Ubiquinol oxidase (CHLRE_03g172500v5) in Chlamydomonas reinhardtii

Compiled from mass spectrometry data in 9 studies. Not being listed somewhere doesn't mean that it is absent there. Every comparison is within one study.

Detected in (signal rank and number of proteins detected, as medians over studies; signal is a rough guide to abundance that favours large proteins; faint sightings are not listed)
* cultured cells | rank 1400 of 3100 (8 studies, middle half 1200 to 1700)

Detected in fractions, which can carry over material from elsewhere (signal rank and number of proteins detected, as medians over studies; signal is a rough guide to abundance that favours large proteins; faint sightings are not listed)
* thylakoids, BN-PAGE gel region | rank 120 of 820 (1 study)

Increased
* Chlamydomonas reinhardtii CC-4349 cells grown photoautotrophically; very low CO2 (24 h) vs high CO2, in CP12 deletion mutant: 1.9-fold (n=6)